Title: Med30 – Mediator of RNA polymerase II transcription subunit 30 in Rattus norvegicus [A0A0G2JWW8]

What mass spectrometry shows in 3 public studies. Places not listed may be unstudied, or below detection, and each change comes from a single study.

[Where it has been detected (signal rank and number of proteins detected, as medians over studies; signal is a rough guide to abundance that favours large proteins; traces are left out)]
* testis | rank 3700 of 5600 (1 study)
* INS-1E cells | rank 5500 of 10000 (1 study)
* primitive heart tube | rank 4800 of 7100 (1 study)
* heart primordium | rank 4900 of 7200 (1 study)

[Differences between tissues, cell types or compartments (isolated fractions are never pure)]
* cytoplasm vs total lysate [Rattus norvegicus INS-1E cells]: 1.5x lower (n=3)